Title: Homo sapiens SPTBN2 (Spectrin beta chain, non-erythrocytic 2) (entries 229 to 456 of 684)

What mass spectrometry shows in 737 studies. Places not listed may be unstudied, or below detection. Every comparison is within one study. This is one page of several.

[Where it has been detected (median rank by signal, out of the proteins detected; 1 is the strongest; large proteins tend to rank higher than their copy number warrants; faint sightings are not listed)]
293T cells (Homo sapiens with Severe acute respiratory syndrome coronavirus 2)  no. 2100 of 7600 (1 study)
nasal mucosa  no. 1500 of 4000 (1 study)
brainstem  no. 1500 of 4000 (1 study)
astrocytes (Homo sapiens with Human immunodeficiency virus 1 with Severe acute respiratory syndrome coronavirus 2)  no. 1800 of 5600 (1 study)
iPSC-derived dopaminergic neurons  no. 2200 of 8800 (1 study)
prostate cancer cells  no. 2000 of 7100 (3 studies, 440 to 3200)
Capan-2 cells  no. 1500 of 3700 (2 studies, 1300 to 1600)
HFFF2 cells  no. 2000 of 6700 (1 study)
HD-MB03 cells  no. 1600 of 4300 (2 studies, 1400 to 1800)
SUM159PT cells  no. 1900 of 6000 (4 studies, 920 to 3200)
blood outgrowth endothelial cells  no. 2200 of 8300 (1 study)
SCC13 cells  no. 1600 of 4400 (1 study)
iPSC-derived cardiomyocytes  no. 2300 of 8800 (2 studies, 790 to 3800)
ventricular zone  no. 1300 of 2600 (1 study)
amnion  no. 1200 of 2100 (1 study)
primary hepatocytes  no. 1900 of 5400 (2 studies, 1800 to 1900)
astrocytes (Homo sapiens with Severe acute respiratory syndrome coronavirus 2)  no. 1900 of 5600 (1 study)
Caco-2 cells  no. 2100 of 6800 (3 studies, 2100 to 3100)
induced pluripotent stem cells  no. 2200 of 7500 (14 studies, middle half 1800 to 3800)
Calu-3 cells (Homo sapiens with Severe acute respiratory syndrome coronavirus 2)  no. 2200 of 7400 (3 studies, 1300 to 4800)
adrenal gland  no. 2000 of 6300 (3 studies, 1300 to 2500)
MO3.13 cells  no. 1100 of 1800 (2 studies, 1000 to 1200)
pancreatic stroma  no. 1200 of 2000 (1 study)
RPTEC/TERT1 cells  no. 1600 of 4000 (1 study)
Expi293F cells  no. 1500 of 3400 (1 study)
telencephalic organoids  no. 2000 of 5900 (1 study)
HFFF-TERT fibroblasts (Homo sapiens with Human betaherpesvirus 5)  no. 2200 of 7000 (2 studies, 2100 to 2300)
kidney endothelial cells  no. 2400 of 8500 (1 study)
NLF cells  no. 1600 of 3600 (1 study)
ovarian carcinoma  no. 1700 of 4400 (1 study)
MDA-MB-231 cells  no. 2100 of 6600 (11 studies, middle half 1700 to 3600)
PEO1 cells  no. 2100 of 6300 (1 study)
MDA-MB-231-LM2 cells  no. 1900 of 5600 (1 study)
colorectal cancer organoids  no. 2100 of 6200 (3 studies, 1200 to 3300)
lung endothelial cells  no. 2400 of 8500 (1 study)
Hep3B2.1-7 cells  no. 2100 of 6600 (1 study)
anterior lens capsule  no. 1900 of 5500 (1 study)
cardiac endothelial cells  no. 2400 of 8400 (1 study)
HEK293T cells  no. 2000 of 5800 (30 studies, middle half 1300 to 2500)
colon  no. 1300 of 2300 (3 studies, 540 to 2700)
aortic endothelial cells  no. 2500 of 8600 (1 study)
heart left ventricle  no. 1300 of 2500 (1 study)
head and neck squamous cell carcinoma tumor  no. 2500 of 9200 (1 study)
OE33 cells  no. 1800 of 4600 (2 studies, 1000 to 2600)
OV231 cells  no. 2300 of 7200 (1 study)
HAP1 cells  no. 2300 of 7100 (11 studies, middle half 1600 to 2800)
Huh7 cells  no. 2300 of 7500 (8 studies, middle half 1900 to 3400)
cultured cancer cells  no. 2500 of 8300 (1 study)
fibroblasts  no. 2300 of 7000 (2 studies, 2100 to 2500)
oral squamous cell carcinoma tissue  no. 1100 of 1700 (1 study)
valve interstitial cells  no. 2400 of 7600 (1 study)
Huh7 cells (Homo sapiens with SARS coronavirus)  no. 2200 of 6500 (1 study)
Caco-2 cells (Homo sapiens with Severe acute respiratory syndrome coronavirus 2)  no. 2200 of 6300 (2 studies)
iPSC-derived astrocytes (Homo sapiens with JC polyomavirus)  no. 2400 of 7600 (1 study)
HFFF2 cells (Homo sapiens with Human betaherpesvirus 5)  no. 2300 of 6800 (1 study)
appendix  no. 1300 of 2000 (1 study)
brain organoids (Homo sapiens with Oropouche virus)  no. 2000 of 5200 (1 study)
H1792 cells  no. 1500 of 2900 (1 study)
iPSC-derived myoblasts  no. 2100 of 5700 (1 study)
Jurkat cells  no. 2500 of 7600 (6 studies, 410 to 5700)
fibroblasts (Homo sapiens with Murine respirovirus)  no. 2400 of 7300 (1 study)
iPSC-derived cardiac cells  no. 2300 of 6800 (1 study)
H4 cells  no. 2000 of 5100 (1 study)
CaOV3 cells  no. 2000 of 5000 (1 study)
AsPC-1 cells  no. 2100 of 5300 (2 studies, 1900 to 2300)
HPAF-II cells  no. 1500 of 2700 (3 studies, 970 to 1800)
HepG2 cells  no. 2300 of 6200 (7 studies, 510 to 3500)
neural progenitor cells  no. 2500 of 7300 (3 studies, 2200 to 2500)
MEL202 R625G-DEG cells  no. 2600 of 7900 (1 study)
SK-N-BE(2) cells  no. 2300 of 6600 (2 studies, 720 to 3900)
astrocytes  no. 2200 of 5600 (1 study)
neural stem cells  no. 2700 of 8400 (2 studies, 2400 to 3000)
lymph node  no. 1300 of 2000 (1 study)
dermal lymphatic endothelial cells  no. 2000 of 4600 (1 study)
HFFF-TERT fibroblasts (Homo sapiens with human cytomegalovirus)  no. 2200 of 5800 (1 study)
LS1034 cells  no. 2600 of 7900 (1 study)
SK-OV-3 cells  no. 2100 of 4800 (1 study)
A549 cells (Homo sapiens with Influenza B virus)  no. 2200 of 5300 (1 study)
DAOY cells  no. 2500 of 7000 (1 study)
SQ20B cells  no. 1700 of 3200 (1 study)
trigeminal ganglion  no. 1400 of 2300 (1 study)
gingival crevicular fluid (Homo sapiens with microbial community)  no. 1500 of 2500 (1 study)
lentoid bodies  no. 2800 of 8700 (1 study)
HEK293 cells  no. 2500 of 6700 (36 studies, middle half 1800 to 3200)
SK-MEL-239 cells  no. 2100 of 4700 (1 study)
bone marrow plasma cells  no. 2200 of 4900 (2 studies, 1400 to 2900)
Flp-In T-REx 293 cells  no. 2800 of 8300 (1 study)
Hs 578T cells  no. 2300 of 5600 (2 studies, 730 to 4000)
right atrial appendage  no. 2000 of 3900 (1 study)
A431 cells  no. 2500 of 6200 (2 studies, 2000 to 3000)
hTERT RPE-1 cells  no. 2800 of 7800 (2 studies, 2100 to 3500)
stem cell-derived islets  no. 2200 of 4700 (1 study)
thyroid  no. 1500 of 2200 (1 study)
NCI-H929 cells  no. 2900 of 8500 (1 study)
kidney organoids  no. 1900 of 3500 (1 study)
A375 cells  no. 2500 of 6200 (10 studies, middle half 1900 to 3400)
T-REx-293 cells  no. 2700 of 7100 (2 studies, 2400 to 3000)
SaOS-2 cells  no. 2400 of 5400 (2 studies, 1800 to 2900)
endometrium  no. 2000 of 4000 (1 study)
Huh-7 Lunet cells  no. 1700 of 2700 (1 study)
enteroids  no. 2600 of 6300 (1 study)
coronary artery smooth muscle cells  no. 1900 of 3400 (1 study)
SUIT-2 cells  no. 1600 of 2500 (1 study)
prostate  no. 1700 of 2500 (3 studies, 1600 to 2600)
keratinocytes  no. 2200 of 4300 (3 studies, 740 to 3100)
brainstem organoids  no. 1800 of 3000 (1 study)
teratoma  no. 2000 of 3400 (1 study)
testis  no. 2600 of 5700 (1 study)
WM-266-4 cells  no. 1700 of 2500 (1 study)
KURAMOCHI cells  no. 2400 of 5100 (1 study)
Huh1 cells  no. 2600 of 5900 (2 studies, 540 to 4700)
SK-MEL-28 cells  no. 3600 of 11000 (1 study)
hESC-derived organoids  no. 2900 of 7200 (1 study)
pancreatic ductal adenocarcinoma xenograft (Homo sapiens with Mus musculus)  no. 1800 of 2800 (1 study)
3D bone model  no. 2000 of 3300 (1 study)
IGROV1 cells  no. 2500 of 5200 (1 study)
SU-DIPGXIII cells  no. 1800 of 2600 (1 study)
Ewing sarcoma cells  no. 3000 of 7300 (1 study)
neuroblastoma cells  no. 2200 of 3800 (1 study)
pancreatic duct-like organoids  no. 2500 of 5200 (2 studies, 2100 to 3000)
92-1 cells  no. 1900 of 2900 (1 study)
colorectal tumor  no. 3200 of 8000 (2 studies, 2100 to 4200)
skin fibroblasts  no. 2300 of 4100 (1 study)
ES-2 cells  no. 2500 of 4800 (1 study)
proximal tubular epithelial cells  no. 2800 of 6400 (1 study)
SK-N-SH cells (Homo sapiens with Severe acute respiratory syndrome coronavirus 2)  no. 2400 of 4600 (1 study)
brain endothelial cells  no. 3400 of 8500 (1 study)
OV81.2 cells  no. 3100 of 7200 (1 study)
patient-derived tumoroids  no. 3000 of 6600 (1 study)
liver endothelial cells  no. 3400 of 8400 (1 study)
H9 embryonic stem cells  no. 2500 of 4600 (1 study)
pheochromocytoma cells  no. 2200 of 3600 (1 study)
colon organoids  no. 2700 of 5400 (2 studies, 1800 to 3700)
tonsil  no. 2600 of 5000 (1 study)
foreskin fibroblasts  no. 3200 of 7200 (1 study)
SK-N-SH cells  no. 2200 of 3300 (1 study)
SW48 cells  no. 2200 of 3400 (1 study)
SNU-423 cells  no. 3100 of 6600 (1 study)
myotubes  no. 2600 of 4800 (1 study)
HSC-6 cells  no. 2200 of 3200 (1 study)
H441 cells  no. 3400 of 7700 (2 studies, 2600 to 4200)
pancreatic tumor  no. 3500 of 8200 (2 studies, 3100 to 3900)
pancreatic cancer cells  no. 3000 of 5900 (2 studies, 1700 to 4300)
AC16 cells (Homo sapiens with Severe acute respiratory syndrome coronavirus 2)  no. 2600 of 4400 (1 study)
MOLT-4 cells  no. 3000 of 6100 (1 study)
A375R cells  no. 3000 of 5600 (1 study)
HCT116 cells  no. 3200 of 6700 (9 studies, middle half 1900 to 4300)
HGEK-16 gingival keratinocytes (Homo sapiens with Aggregatibacter aphrophilus with Aggregatibacter actinomycetemcomitans)  no. 2300 of 3300 (1 study)
Calu-3 cells  no. 3500 of 7400 (2 studies, 2200 to 4800)
IMR-90 cells  no. 3500 of 7500 (1 study)
SW480 cells  no. 3600 of 7900 (5 studies, 1200 to 4700)
low-grade serous ovarian carcinoma cell lines  no. 3100 of 5500 (1 study)
SK-N-BE(2)-C cells  no. 2900 of 4700 (1 study)
bile duct  no. 2800 of 4600 (1 study)
dermal microvascular endothelial cells  no. 3500 of 6700 (2 studies, 3300 to 3600)
U2OS cells  no. 3600 of 7400 (9 studies, middle half 2600 to 3900)
lung tumor  no. 3400 of 6600 (3 studies, 3000 to 4300)
Burkitt lymphoma tumor  no. 3000 of 4900 (1 study)
giant cell tumor of bone cells  no. 3600 of 7000 (1 study)
AGS cells  no. 3500 of 6400 (2 studies, 3200 to 3700)
KM12 cells  no. 3600 of 6700 (1 study)
mesenchymal stem cells  no. 3600 of 6800 (1 study)
LP-1 cells  no. 4000 of 8100 (1 study)
1321N1 cells  no. 4600 of 11000 (1 study)
Flp-In 293 cells  no. 3900 of 7700 (1 study)
transplanted colon organoids  no. 3700 of 6700 (1 study)
LGG275 astrocytoma cells  no. 3300 of 5300 (1 study)
K562 cells  no. 3900 of 7700 (9 studies, middle half 3300 to 4200)
HBEC3-KT cells  no. 3100 of 4600 (1 study)
skin tumor  no. 3700 of 6500 (1 study)
liver metastasis  no. 3900 of 7000 (1 study)
cervical squamous cell carcinoma cells  no. 3700 of 6300 (1 study)
A549-ACE2 cells  no. 3500 of 5700 (2 studies, 2800 to 4300)
SW1463 cells  no. 4300 of 8600 (1 study)
A549-ACE2 cells (Homo sapiens with Severe acute respiratory syndrome coronavirus 2)  no. 3600 of 5700 (2 studies, 2900 to 4200)
choroid plexus organoids  no. 3800 of 6300 (1 study)
endothelial colony forming cells  no. 4400 of 8300 (1 study)
TIG-3 cells  no. 4000 of 6700 (1 study)
intestinal epithelial cell monolayers  no. 3600 of 5500 (1 study)
osteosarcoma cells  no. 4200 of 7100 (1 study)
A549 cells (Homo sapiens with Human adenovirus C serotype 5)  no. 3700 of 5600 (1 study)
colon goblet cells  no. 4100 of 6800 (1 study)
GAMG cells  no. 4100 of 6600 (1 study)
QBI-293 cells  no. 4200 of 7000 (1 study)
NCI-H660 cells  no. 5000 of 9500 (1 study)
OECM-1 cells  no. 4200 of 6700 (1 study)
EGI-1 cells  no. 3900 of 5800 (1 study)
HEK293 Flp-In cells  no. 4800 of 8400 (1 study)
SET-2 cells  no. 4100 of 5900 (1 study)
HMy2.C1R cells  no. 4700 of 7700 (1 study)
MD55A3 cells  no. 4700 of 7700 (1 study)
umbilical vein endothelial cells  no. 4500 of 6700 (1 study)
A2780 cells  no. 4800 of 7300 (3 studies, 2100 to 5200)
PSN1 cells  no. 5700 of 8900 (1 study)
LPS141 cells  no. 5700 of 8200 (1 study)

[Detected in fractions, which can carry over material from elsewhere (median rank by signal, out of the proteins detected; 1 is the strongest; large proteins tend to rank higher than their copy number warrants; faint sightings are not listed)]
retinal pigment epithelium, mitochondria-enriched fraction  no. 19 of 4100 (1 study)
cerebral cortex, synaptoneurosomes  no. 87 of 5400 (1 study)
angular gyrus, sarkosyl-insoluble fraction  no. 110 of 7500 (1 study)
Huh7 cells, nucleus  no. 120 of 4200 (1 study)
Man-13 embryonic stem cells, culture medium  no. 91 of 2300 (1 study)
skin, soluble ECM extract  no. 61 of 700 (1 study)
iPSC-derived cortical neurons, insoluble fraction  no. 140 of 3200 (1 study)
fetal cortex cerebroids, insoluble extracellular matrix fraction  no. 140 of 2500 (1 study)
SK-BR-3 cells, membranes  no. 150 of 2500 (1 study)
HEK293 cells, Sarkosyl-soluble fraction  no. 190 of 3300 (1 study)
cerebral cortex, insoluble fraction  no. 120 of 1200 (1 study)
angular gyrus, Sarkosyl-soluble fraction  no. 240 of 4000 (1 study)
MEG-01 cells, secretome  no. 180 of 2300 (1 study)
spinal cord, synaptoneurosomes  no. 290 of 5500 (1 study)
fetal cortex cerebroids, soluble ECM fraction  no. 220 of 2800 (1 study)
frontal cortex, extracellular matrix  no. 130 of 900 (1 study)
platelets, secretome  no. 200 of 1900 (1 study)
PNT2 cells, membranes  no. 250 of 3000 (1 study)
HBEC34-KT cells, culture medium  no. 320 of 5000 (1 study)
liver, low-speed pellet  no. 280 of 3600 (1 study)
MCF-7 cells, extracellular vesicles  no. 210 of 2000 (2 studies, 140 to 290)
cerebral cortex, microvessels  no. 410 of 6100 (1 study)
subventricular zone, extracellular matrix  no. 150 of 700 (1 study)
RPMI 8226 cells, cell surface  no. 270 of 1700 (1 study)
bronchial epithelial cells, mucus  no. 420 of 4000 (1 study)
Huh7 cells, cytoplasm  no. 500 of 5700 (1 study)
NGP cells, plasma membrane  no. 510 of 5500 (1 study)
SH-SY5Y cells, mitochondria  no. 380 of 3000 (1 study)
prefrontal cortex, extracellular vesicles  no. 210 of 820 (1 study)
hippocampus, lysis buffer extract  no. 520 of 4300 (1 study)
HAP1 cells, nucleus  no. 390 of 2400 (1 study)
liver, RIPA-insoluble fraction  no. 320 of 1600 (1 study)
keratinocytes, integrin adhesion complexes  no. 310 of 1500 (1 study)